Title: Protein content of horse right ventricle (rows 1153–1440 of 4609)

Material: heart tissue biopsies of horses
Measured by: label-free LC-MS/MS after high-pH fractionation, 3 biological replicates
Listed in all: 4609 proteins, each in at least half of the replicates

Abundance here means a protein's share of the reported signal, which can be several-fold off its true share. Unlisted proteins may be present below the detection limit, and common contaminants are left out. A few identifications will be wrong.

CUTA (cutA divalent cation tolerance homolog (E. coli)) [ENSECAP00000013838]: 96 ppm
DYNC1LI2 (dynein, cytoplasmic 1, light intermediate chain 2) [ENSECAP00000018035]: 96 ppm
IQGAP2 (IQ motif containing GTPase activating protein 2) [ENSECAP00000004957]: 96 ppm
SURF1 (surfeit 1) [ENSECAP00000011246]: 95 ppm
TYMP (thymidine phosphorylase) [ENSECAP00000001111]: 95 ppm
PFDN2 (prefoldin subunit 2) [ENSECAP00000018021]: 95 ppm
PSMD13 (proteasome (prosome, macropain) 26S subunit, non-ATPase, 13) [ENSECAP00000002244]: 95 ppm
EML2 (echinoderm microtubule associated protein like 2) [ENSECAP00000016144]: 94 ppm
ERP44 (endoplasmic reticulum protein 44) [ENSECAP00000014729]: 94 ppm
SRI (sorcin) [ENSECAP00000013949]: 94 ppm
CMPK1 (cytidine monophosphate (UMP-CMP) kinase 1, cytosolic) [ENSECAP00000000342]: 94 ppm
DAP3 (28S ribosomal protein S29, mitochondrial-like protein) [ENSECAP00000013976]: 94 ppm
ARMT1 (chromosome 6 open reading frame 211) [ENSECAP00000013043]: 93 ppm
LIMCH1 (LIM and calponin homology domains 1) [ENSECAP00000011255]: 93 ppm
EIF4G2 (eukaryotic translation initiation factor 4 gamma, 2) [ENSECAP00000012905]: 93 ppm
RUVBL1 (RuvB-like AAA ATPase 1) [ENSECAP00000000842]: 93 ppm
COL15A1 (collagen, type XV, alpha 1) [ENSECAP00000018942]: 93 ppm
FYCO1 (FYVE and coiled-coil domain containing 1) [ENSECAP00000011517]: 93 ppm
ADPRHL2 (ADP-ribosylhydrolase like 2) [ENSECAP00000011252]: 93 ppm
CYB5B (cytochrome b5 type B (outer mitochondrial membrane)) [ENSECAP00000000168]: 92 ppm
EIF3C (Eukaryotic translation initiation factor 3 subunit C) [ENSECAP00000007173]: 92 ppm
ENSA (endosulfine alpha) [ENSECAP00000014810]: 92 ppm
FKBP2 (FK506 binding protein 2, 13kDa) [ENSECAP00000008459]: 92 ppm
PAM (peptidylglycine alpha-amidating monooxygenase) [ENSECAP00000019816]: 92 ppm
ENSECAG00000008404 (Uncharacterized protein) [ENSECAP00000006430]: 91 ppm
ENSECAG00000024902 (Uncharacterized protein) [ENSECAP00000022453]: 91 ppm
MYO18A (myosin XVIIIA) [ENSECAP00000018749]: 91 ppm
CLUH (clustered mitochondria (cluA/CLU1) homolog) [ENSECAP00000014110]: 91 ppm
ILF3 (interleukin enhancer binding factor 3, 90kDa) [ENSECAP00000015714]: 91 ppm
MYOC (myocilin, trabecular meshwork inducible glucocorticoid response) [ENSECAP00000008348]: 91 ppm
MYL6 (myosin, light chain 6, alkali, smooth muscle and non-muscle) [ENSECAP00000016002]: 91 ppm
HNRNPH2 (heterogeneous nuclear ribonucleoprotein H2 (H)) [ENSECAP00000020981]: 91 ppm
SAR1B (GTP-binding protein SAR1b-like protein) [ENSECAP00000010159]: 91 ppm
PSMD6 (proteasome (prosome, macropain) 26S subunit, non-ATPase, 6) [ENSECAP00000018764]: 91 ppm
TIMM9 (translocase of inner mitochondrial membrane 9 homolog (yeast)) [ENSECAP00000014614]: 91 ppm
PGRMC1 (progesterone receptor membrane component 1) [ENSECAP00000007600]: 90 ppm
ENSECAG00000020298 (Uncharacterized protein) [ENSECAP00000017842]: 90 ppm
ME1 (Malic enzyme) [ENSECAP00000022158]: 90 ppm
RPN2 (ribophorin II) [ENSECAP00000016471]: 90 ppm
ETHE1 (ethylmalonic encephalopathy 1) [ENSECAP00000008805]: 90 ppm
SEC31A (SEC31 homolog A (S. cerevisiae)) [ENSECAP00000015790]: 90 ppm
TMEM143 (transmembrane protein 143) [ENSECAP00000008033]: 90 ppm
IARS (isoleucyl-tRNA synthetase) [ENSECAP00000021292]: 89 ppm
PHTF2 (putative homeodomain transcription factor 2) [ENSECAP00000013829]: 89 ppm
EIF3B (eukaryotic translation initiation factor 3, subunit B) [ENSECAP00000011816]: 89 ppm
TAX1BP3 (Tax1 (human T-cell leukemia virus type I) binding protein 3) [ENSECAP00000021913]: 89 ppm
NSF (N-ethylmaleimide-sensitive factor) [ENSECAP00000008826]: 89 ppm
GOLGB1 (golgin B1) [ENSECAP00000007604]: 89 ppm
SKP1 (Uncharacterized protein) [ENSECAP00000003150]: 89 ppm
PDCD5 (programmed cell death 5) [ENSECAP00000016861]: 89 ppm
VPS36 (vacuolar protein sorting 36 homolog (S. cerevisiae)) [ENSECAP00000016024]: 89 ppm
C9 (Equus caballus complement component 9 (C9), mRNA.) [ENSECAP00000006188]: 89 ppm
CTSB (Uncharacterized protein) [ENSECAP00000021227]: 88 ppm
VPS35 (vacuolar protein sorting 35 homolog (S. cerevisiae)) [ENSECAP00000003443]: 88 ppm
NUDT9 (nudix (nucleoside diphosphate linked moiety X)-type motif 9) [ENSECAP00000017134]: 88 ppm
TANGO2 (transport and golgi organization 2 homolog (Drosophila)) [ENSECAP00000006654]: 88 ppm
KHSRP (KH-type splicing regulatory protein) [ENSECAP00000016437]: 88 ppm
CFI (complement factor I) [ENSECAP00000011803]: 88 ppm
DDX19A (DEAD (Asp-Glu-Ala-Asp) box polypeptide 19A) [ENSECAP00000006122]: 88 ppm
SNX3 (sorting nexin 3) [ENSECAP00000020162]: 87 ppm
RPS15A (ribosomal protein S15a) [ENSECAP00000016852]: 87 ppm
RPL34 (ribosomal protein L34) [ENSECAP00000017270]: 87 ppm
CLIC5 (chloride intracellular channel 5) [ENSECAP00000021054]: 87 ppm
TPMT (thiopurine S-methyltransferase) [ENSECAP00000011777]: 87 ppm
PSMB7 (Proteasome subunit beta type) [ENSECAP00000021023]: 87 ppm
ARPC1A (actin related protein 2/3 complex, subunit 1A, 41kDa) [ENSECAP00000014206]: 87 ppm
RAB1B (RAB1B, member RAS oncogene family) [ENSECAP00000006729]: 87 ppm
EPN2 (epsin 2) [ENSECAP00000011751]: 86 ppm
ECM1 (extracellular matrix protein 1) [ENSECAP00000006842]: 86 ppm
NT5DC3 (5-nucleotidase domain containing 3) [ENSECAP00000016086]: 86 ppm
COPS7A (COP9 signalosome subunit 7A) [ENSECAP00000013698]: 86 ppm
NONO (non-POU domain containing, octamer-binding) [ENSECAP00000006689]: 86 ppm
MIPEP (mitochondrial intermediate peptidase) [ENSECAP00000006416]: 86 ppm
MDC1 (mediator of DNA-damage checkpoint 1) [ENSECAP00000009219]: 85 ppm
ACADL (acyl-CoA dehydrogenase, long chain) [ENSECAP00000012908]: 85 ppm
UBE2M (ubiquitin-conjugating enzyme E2M) [ENSECAP00000011238]: 85 ppm
EPB41 (erythrocyte membrane protein band 4.1) [ENSECAP00000020379]: 85 ppm
SLC12A7 (solute carrier family 12 (potassium/chloride transporter), member 7) [ENSECAP00000009103]: 85 ppm
MLEC (malectin) [ENSECAP00000019726]: 85 ppm
TMED4 (transmembrane emp24 protein transport domain containing 4) [ENSECAP00000014584]: 85 ppm
LYPLA1 (lysophospholipase I) [ENSECAP00000014282]: 85 ppm
LIMS1 (Uncharacterized protein) [ENSECAP00000015329]: 84 ppm
GPS1 (G protein pathway suppressor 1) [ENSECAP00000008169]: 84 ppm
SNX1 (sorting nexin 1) [ENSECAP00000017065]: 84 ppm
PAK2 (p21 protein (Cdc42/Rac)-activated kinase 2) [ENSECAP00000018040]: 84 ppm
MAPK12 (mitogen-activated protein kinase 12) [ENSECAP00000015284]: 84 ppm
MLYCD (Uncharacterized protein) [ENSECAP00000020246]: 84 ppm
ENSECAG00000017343 (Uncharacterized protein) [ENSECAP00000015276]: 84 ppm
JPH2 (junctophilin 2) [ENSECAP00000014371]: 83 ppm
PTRHD1 (peptidyl-tRNA hydrolase domain containing 1) [ENSECAP00000015265]: 83 ppm
NUBPL (nucleotide binding protein-like) [ENSECAP00000014094]: 83 ppm
G6PD (glucose-6-phosphate dehydrogenase) [ENSECAP00000012872]: 83 ppm
THBS4 (thrombospondin 4) [ENSECAP00000017673]: 83 ppm
C14orf166 (chromosome 14 open reading frame 166) [ENSECAP00000010505]: 83 ppm
TTLL12 (tubulin tyrosine ligase-like family, member 12) [ENSECAP00000019371]: 83 ppm
TPP1 (tripeptidyl peptidase I) [ENSECAP00000006230]: 83 ppm
MFN2 (mitofusin 2) [ENSECAP00000014345]: 83 ppm
KLC1 (kinesin light chain 1) [ENSECAP00000013087]: 83 ppm
PSMD12 (proteasome (prosome, macropain) 26S subunit, non-ATPase, 12) [ENSECAP00000010459]: 82 ppm
PDAP1 (PDGFA associated protein 1) [ENSECAP00000021921]: 82 ppm
EML1 (echinoderm microtubule associated protein like 1) [ENSECAP00000017613]: 82 ppm
TMEM43 (Uncharacterized protein) [ENSECAP00000004396]: 82 ppm
DHDH (dihydrodiol dehydrogenase (dimeric)) [ENSECAP00000012497]: 82 ppm
DSG2 (desmoglein 2) [ENSECAP00000011435]: 82 ppm
HEBP1 (heme binding protein 1) [ENSECAP00000014484]: 82 ppm
ALPK3 (alpha-kinase 3) [ENSECAP00000012870]: 82 ppm
G3BP2 (Uncharacterized protein) [ENSECAP00000006234]: 82 ppm
SUGT1 (SGT1, suppressor of G2 allele of SKP1 (S. cerevisiae)) [ENSECAP00000010916]: 81 ppm
GDA (guanine deaminase) [ENSECAP00000000192]: 81 ppm
PRMT5 (protein arginine methyltransferase 5) [ENSECAP00000012626]: 81 ppm
SCFD1 (sec1 family domain containing 1) [ENSECAP00000003971]: 81 ppm
MANF (mesencephalic astrocyte-derived neurotrophic factor) [ENSECAP00000009822]: 81 ppm
GNAI2 (guanine nucleotide binding protein (G protein), alpha inhibiting activity polypeptide 2) [ENSECAP00000000530]: 81 ppm
TBRG4 (transforming growth factor beta regulator 4) [ENSECAP00000016022]: 81 ppm
IBA57 (IBA57, iron-sulfur cluster assembly homolog (S. cerevisiae)) [ENSECAP00000004423]: 81 ppm
SCO1 (SCO1 cytochrome c oxidase assembly protein) [ENSECAP00000022723]: 81 ppm
HDGF (hepatoma-derived growth factor) [ENSECAP00000009058]: 81 ppm
SARS (seryl-tRNA synthetase) [ENSECAP00000017634]: 81 ppm
RAB14 (RAB14, member RAS oncogene family) [ENSECAP00000009491]: 81 ppm
ABLIM1 (actin binding LIM protein 1) [ENSECAP00000021957]: 81 ppm
NDRG4 (NDRG family member 4) [ENSECAP00000001900]: 81 ppm
LRP1 (low density lipoprotein receptor-related protein 1) [ENSECAP00000010929]: 80 ppm
"SEPT9" (septin 9) [ENSECAP00000018039]: 80 ppm
CLPB (ClpB caseinolytic peptidase B homolog (E. coli)) [ENSECAP00000009809]: 80 ppm
UPF1 (UPF1 regulator of nonsense transcripts homolog (yeast)) [ENSECAP00000008885]: 80 ppm
RPL3 (ribosomal protein L3) [ENSECAP00000018388]: 80 ppm
MFF (mitochondrial fission factor) [ENSECAP00000003692]: 80 ppm
GNPDA2 (glucosamine-6-phosphate deaminase 2) [ENSECAP00000013712]: 80 ppm
TOMM22 (translocase of outer mitochondrial membrane 22 homolog (yeast)) [ENSECAP00000008304]: 80 ppm
LAMTOR1 (Equus caballus ragulator complex protein LAMTOR1 (LAMTOR1), mRNA.) [ENSECAP00000019520]: 80 ppm
CORO1B (coronin, actin binding protein, 1B) [ENSECAP00000012992]: 79 ppm
HNRNPM (heterogeneous nuclear ribonucleoprotein M) [ENSECAP00000021570]: 79 ppm
LYRM4 (LYR motif containing 4) [ENSECAP00000022903]: 79 ppm
GALM (galactose mutarotase (aldose 1-epimerase)) [ENSECAP00000012291]: 79 ppm
BPNT1 (3(2), 5-bisphosphate nucleotidase 1) [ENSECAP00000018645]: 79 ppm
PSMD5 (proteasome (prosome, macropain) 26S subunit, non-ATPase, 5) [ENSECAP00000011473]: 79 ppm
TMPO (thymopoietin) [ENSECAP00000021062]: 79 ppm
ENSECAG00000019522 (Uncharacterized protein) [ENSECAP00000017062]: 79 ppm
TFRC (Equus caballus transferrin receptor (p90, CD71) (TFRC), mRNA.) [ENSECAP00000021947]: 79 ppm
RPS28 (ribosomal protein S28) [ENSECAP00000014817]: 79 ppm
ENSECAG00000013303 (Uncharacterized protein) [ENSECAP00000011002]: 79 ppm
LRRC20 (leucine rich repeat containing 20) [ENSECAP00000013048]: 79 ppm
SCP2 (sterol carrier protein 2) [ENSECAP00000016453]: 79 ppm
HNRNPH3 (heterogeneous nuclear ribonucleoprotein H3 (2H9)) [ENSECAP00000005312]: 79 ppm
LASP1 (LIM and SH3 protein 1) [ENSECAP00000015019]: 79 ppm
PROB1 (proline-rich basic protein 1) [ENSECAP00000003591]: 79 ppm
PSMA8 (proteasome (prosome, macropain) subunit, alpha type, 8) [ENSECAP00000010901]: 79 ppm
SRSF3 (serine/arginine-rich splicing factor 3) [ENSECAP00000016378]: 78 ppm
RBMX (RNA binding motif protein, X-linked) [ENSECAP00000019023]: 78 ppm
LYPLAL1 (lysophospholipase-like 1) [ENSECAP00000010337]: 78 ppm
ENSECAG00000002541 (Uncharacterized protein) [ENSECAP00000002350]: 78 ppm
TPP2 (Uncharacterized protein) [ENSECAP00000003562]: 78 ppm
USO1 (USO1 vesicle transport factor) [ENSECAP00000011552]: 78 ppm
CFH (Uncharacterized protein) [ENSECAP00000009660]: 78 ppm
SNX2 (sorting nexin 2) [ENSECAP00000005891]: 78 ppm
KIAA0368 [ENSECAP00000018859]: 77 ppm
PPM1B (protein phosphatase, Mg2+/Mn2+ dependent, 1B) [ENSECAP00000014809]: 77 ppm
DHRS7C (dehydrogenase/reductase (SDR family) member 7C) [ENSECAP00000016043]: 77 ppm
HARS (histidyl-tRNA synthetase) [ENSECAP00000019811]: 77 ppm
RUVBL2 (RuvB-like AAA ATPase 2) [ENSECAP00000014718]: 77 ppm
MTX1 (metaxin 1) [ENSECAP00000005713]: 77 ppm
PDK2 (pyruvate dehydrogenase kinase, isozyme 2) [ENSECAP00000020559]: 77 ppm
ENSECAG00000009680 (Uncharacterized protein) [ENSECAP00000007833]: 77 ppm
POR (P450 (cytochrome) oxidoreductase) [ENSECAP00000007060]: 76 ppm
RPS10 (ribosomal protein S10) [ENSECAP00000004827]: 76 ppm
SEC22B (SEC22 vesicle trafficking protein homolog B (S. cerevisiae) (gene/pseudogene)) [ENSECAP00000011828]: 76 ppm
DDB1 (damage-specific DNA binding protein 1, 127kDa) [ENSECAP00000010678]: 76 ppm
MYOZ2 (myozenin 2) [ENSECAP00000015074]: 76 ppm
SPEG (SPEG complex locus) [ENSECAP00000000117]: 76 ppm
FXR1 (fragile X mental retardation, autosomal homolog 1) [ENSECAP00000006136]: 76 ppm
PLIN1 (perilipin 1) [ENSECAP00000011041]: 76 ppm
VBP1 (von Hippel-Lindau binding protein 1) [ENSECAP00000001497]: 76 ppm
PRKCSH (protein kinase C substrate 80K-H) [ENSECAP00000021407]: 75 ppm
GSR (glutathione reductase) [ENSECAP00000012215]: 75 ppm
NAA15 (Uncharacterized protein) [ENSECAP00000017864]: 75 ppm
GRSF1 (G-rich RNA sequence binding factor 1) [ENSECAP00000021717]: 75 ppm
LARS (leucyl-tRNA synthetase) [ENSECAP00000007796]: 75 ppm
NPLOC4 (nuclear protein localization 4 homolog (S. cerevisiae)) [ENSECAP00000010788]: 75 ppm
ZYX (zyxin) [ENSECAP00000017991]: 75 ppm
ASNA1 (arsA arsenite transporter, ATP-binding, homolog 1 (bacterial)) [ENSECAP00000005353]: 75 ppm
STOML2 (stomatin (EPB72)-like 2) [ENSECAP00000015477]: 75 ppm
PIK3R1 (phosphoinositide-3-kinase, regulatory subunit 1 (alpha)) [ENSECAP00000017836]: 75 ppm
PRSS23 (protease, serine, 23) [ENSECAP00000003883]: 75 ppm
FKBP4 (FK506 binding protein 4, 59kDa) [ENSECAP00000018238]: 74 ppm
OTUB1 (OTU deubiquitinase, ubiquitin aldehyde binding 1) [ENSECAP00000002368]: 74 ppm
SAFB2 (scaffold attachment factor B2) [ENSECAP00000016839]: 74 ppm
RPL27A (ribosomal protein L27a) [ENSECAP00000019960]: 74 ppm
ADCY5 (adenylate cyclase 5) [ENSECAP00000008418]: 74 ppm
ENSECAG00000021518 (Uncharacterized protein) [ENSECAP00000019094]: 74 ppm
MRPS31 (mitochondrial ribosomal protein S31) [ENSECAP00000002587]: 74 ppm
NIF3L1 (NIF3 NGG1 interacting factor 3-like 1 (S. cerevisiae)) [ENSECAP00000018398]: 74 ppm
MUSTN1 (Uncharacterized protein) [ENSECAP00000019209]: 74 ppm
PRUNE1 (prune exopolyphosphatase) [ENSECAP00000000901]: 74 ppm
CHP1 (calcineurin-like EF-hand protein 1) [ENSECAP00000017232]: 74 ppm
MAT2A (methionine adenosyltransferase II, alpha) [ENSECAP00000005594]: 73 ppm
PFDN5 (prefoldin subunit 5) [ENSECAP00000006562]: 73 ppm
COA1 (cytochrome c oxidase assembly factor 1 homolog (S. cerevisiae)) [ENSECAP00000008970]: 73 ppm
CRYL1 (crystallin, lambda 1) [ENSECAP00000004354]: 73 ppm
MYO1C (myosin IC) [ENSECAP00000011103]: 73 ppm
CNN3 (calponin 3, acidic) [ENSECAP00000017757]: 73 ppm
ARL3 (ADP-ribosylation factor-like 3) [ENSECAP00000000291]: 73 ppm
MAVS (mitochondrial antiviral signaling protein) [ENSECAP00000022130]: 73 ppm
NUDT3 (nudix (nucleoside diphosphate linked moiety X)-type motif 3) [ENSECAP00000004202]: 73 ppm
ICAM3 (intercellular adhesion molecule 3) [ENSECAP00000022282]: 73 ppm
TXNL1 (thioredoxin-like 1) [ENSECAP00000019349]: 72 ppm
UACA (uveal autoantigen with coiled-coil domains and ankyrin repeats) [ENSECAP00000014211]: 72 ppm
JCHAIN (immunoglobulin J polypeptide, linker protein for immunoglobulin alpha and mu polypeptides) [ENSECAP00000017509]: 72 ppm
GLRX (glutaredoxin (thioltransferase)) [ENSECAP00000022109]: 72 ppm
COPB1 (coatomer protein complex, subunit beta 1) [ENSECAP00000019738]: 72 ppm
NAPG (N-ethylmaleimide-sensitive factor attachment protein, gamma) [ENSECAP00000011059]: 71 ppm
HTRA2 (HtrA serine peptidase 2) [ENSECAP00000000520]: 71 ppm
GPX3 (glutathione peroxidase 3 (plasma)) [ENSECAP00000000565]: 71 ppm
GNB2 (guanine nucleotide binding protein (G protein), beta polypeptide 2) [ENSECAP00000014785]: 71 ppm
DCXR (dicarbonyl/L-xylulose reductase) [ENSECAP00000007861]: 71 ppm
TMEM126A (transmembrane protein 126A) [ENSECAP00000008506]: 71 ppm
ENSECAG00000006095 (Uncharacterized protein) [ENSECAP00000004297]: 71 ppm
ATP6V1E1 (ATPase, H+ transporting, lysosomal 31kDa, V1 subunit E1) [ENSECAP00000014272]: 71 ppm
RIDA (heat-responsive protein 12) [ENSECAP00000002922]: 71 ppm
SLK (STE20-like kinase) [ENSECAP00000008608]: 71 ppm
TRIP10 (thyroid hormone receptor interactor 10) [ENSECAP00000015690]: 70 ppm
PIN1 (peptidylprolyl cis/trans isomerase, NIMA-interacting 1) [ENSECAP00000004873]: 70 ppm
PARVA (parvin, alpha) [ENSECAP00000004571]: 70 ppm
TXN2 (thioredoxin 2) [ENSECAP00000011667]: 70 ppm
HECTD4 (HECT domain containing E3 ubiquitin protein ligase 4) [ENSECAP00000021352]: 70 ppm
ENSECAG00000020230 (Uncharacterized protein) [ENSECAP00000017805]: 70 ppm
ARPC3 (Actin-related protein 2/3 complex subunit 3) [ENSECAP00000018000]: 69 ppm
MAPK3 (mitogen-activated protein kinase 3) [ENSECAP00000012473]: 69 ppm
VPS29 (vacuolar protein sorting 29 homolog (S. cerevisiae)) [ENSECAP00000006909]: 69 ppm
F13A1 (coagulation factor XIII, A1 polypeptide) [ENSECAP00000006615]: 69 ppm
NEK7 (NIMA-related kinase 7) [ENSECAP00000014726]: 69 ppm
NACA (nascent polypeptide-associated complex alpha subunit) [ENSECAP00000012848]: 69 ppm
ETFRF1 (LYR motif-containing protein 5-like protein) [ENSECAP00000016110]: 69 ppm
MAP7D1 (MAP7 domain containing 1) [ENSECAP00000002004]: 69 ppm
MRPL15 (mitochondrial ribosomal protein L15) [ENSECAP00000009969]: 69 ppm
NDUFAF7 (NADH dehydrogenase (ubiquinone) complex I, assembly factor 7) [ENSECAP00000011974]: 69 ppm
COPS8 (COP9 signalosome subunit 8) [ENSECAP00000011495]: 69 ppm
PTPA (protein phosphatase 2A activator, regulatory subunit 4) [ENSECAP00000005602]: 68 ppm
RNH1 (ribonuclease/angiogenin inhibitor 1) [ENSECAP00000018272]: 68 ppm
DNAJA4 (DnaJ (Hsp40) homolog, subfamily A, member 4) [ENSECAP00000021233]: 68 ppm
GNG12 (guanine nucleotide binding protein (G protein), gamma 12) [ENSECAP00000011749]: 68 ppm
RALB (v-ral simian leukemia viral oncogene homolog B) [ENSECAP00000012317]: 68 ppm
RAD23A (RAD23 homolog A (S. cerevisiae)) [ENSECAP00000022146]: 68 ppm
MRPS9 (mitochondrial ribosomal protein S9) [ENSECAP00000009224]: 68 ppm
PTBP1 (polypyrimidine tract binding protein 1) [ENSECAP00000016972]: 68 ppm
SNX5 (sorting nexin 5) [ENSECAP00000015175]: 68 ppm
DNAJC19 (DnaJ (Hsp40) homolog, subfamily C, member 19) [ENSECAP00000007245]: 68 ppm
CD200 (CD200 molecule) [ENSECAP00000015525]: 67 ppm
MRPS35 (mitochondrial ribosomal protein S35) [ENSECAP00000008829]: 67 ppm
OPA3 (optic atrophy 3 (autosomal recessive, with chorea and spastic paraplegia)) [ENSECAP00000011920]: 67 ppm
MAPK1 (mitogen-activated protein kinase 1) [ENSECAP00000008642]: 67 ppm
GSS (glutathione synthetase) [ENSECAP00000019364]: 67 ppm
MPP7 (membrane protein, palmitoylated 7 (MAGUK p55 subfamily member 7)) [ENSECAP00000010441]: 67 ppm
RPS18 (ribosomal protein S18) [ENSECAP00000013663]: 67 ppm
NRBP1 (nuclear receptor binding protein 1) [ENSECAP00000006443]: 67 ppm
CTNNA3 (Uncharacterized protein) [ENSECAP00000008227]: 66 ppm
FBLN5 (fibulin 5) [ENSECAP00000010251]: 66 ppm
SYNE2 (Uncharacterized protein) [ENSECAP00000022856]: 66 ppm
ENSECAG00000006792 (MACRO domain containing 1) [ENSECAP00000004852]: 66 ppm
MRPL37 (mitochondrial ribosomal protein L37) [ENSECAP00000007081]: 66 ppm
PCBD1 (pterin-4 alpha-carbinolamine dehydratase/dimerization cofactor of hepatocyte nuclear factor 1 alpha) [ENSECAP00000007568]: 66 ppm
SRSF1 (Equus caballus serine/arginine-rich splicing factor 1 (SRSF1), mRNA.) [ENSECAP00000014354]: 66 ppm
POLDIP2 (polymerase (DNA-directed), delta interacting protein 2) [ENSECAP00000011943]: 66 ppm
GJA1 (Gap junction protein) [ENSECAP00000003872]: 66 ppm
COMT (Equus caballus catechol-O-methyltransferase (COMT), transcript variant MB-COMT, mRNA.) [ENSECAP00000005379]: 66 ppm
ERP29 (endoplasmic reticulum protein 29) [ENSECAP00000000280]: 66 ppm
LNPK [ENSECAP00000006786]: 66 ppm
FUBP1 (far upstream element (FUSE) binding protein 1) [ENSECAP00000009307]: 65 ppm
CPNE1 (Equus caballus copine I (CPNE1), mRNA.) [ENSECAP00000003180]: 65 ppm
DNAJB4 (DnaJ (Hsp40) homolog, subfamily B, member 4) [ENSECAP00000008655]: 65 ppm
C2 (complement component 2) [ENSECAP00000003554]: 65 ppm
TANC1 (tetratricopeptide repeat, ankyrin repeat and coiled-coil containing 1) [ENSECAP00000016372]: 65 ppm
TMEM177 (transmembrane protein 177) [ENSECAP00000003727]: 65 ppm
NAE1 (NEDD8 activating enzyme E1 subunit 1) [ENSECAP00000019416]: 65 ppm
SLC16A1 (Equus caballus solute carrier family 16, member 1 (monocarboxylic acid transporter 1) (SLC16A1), mRNA.) [ENSECAP00000019149]: 65 ppm
PRKAG2 (protein kinase, AMP-activated, gamma 2 non-catalytic subunit) [ENSECAP00000010764]: 65 ppm
SYNCRIP (synaptotagmin binding, cytoplasmic RNA interacting protein) [ENSECAP00000010218]: 65 ppm
ACLY (ATP citrate lyase) [ENSECAP00000008362]: 65 ppm
ENSECAG00000019267 (Equus caballus alcohol dehydrogenase-E-isoenzyme (LOC100034242), mRNA.) [ENSECAP00000017080]: 64 ppm
RAB21 (RAB21, member RAS oncogene family) [ENSECAP00000004550]: 64 ppm
THNSL1 (threonine synthase-like 1 (S. cerevisiae)) [ENSECAP00000007256]: 64 ppm
RAB3A (RAB3A, member RAS oncogene family) [ENSECAP00000020664]: 64 ppm
EIF5 (eukaryotic translation initiation factor 5) [ENSECAP00000010598]: 64 ppm
ASAH1 (N-acylsphingosine amidohydrolase (acid ceramidase) 1) [ENSECAP00000017924]: 64 ppm
ENSECAG00000006851 (Uncharacterized protein) [ENSECAP00000005065]: 64 ppm
LACTB2 (lactamase, beta 2) [ENSECAP00000014978]: 64 ppm
PPIL3 (Peptidyl-prolyl cis-trans isomerase) [ENSECAP00000017481]: 64 ppm
PTER (phosphotriesterase related) [ENSECAP00000000052]: 64 ppm
GALK1 (galactokinase 1) [ENSECAP00000017429]: 64 ppm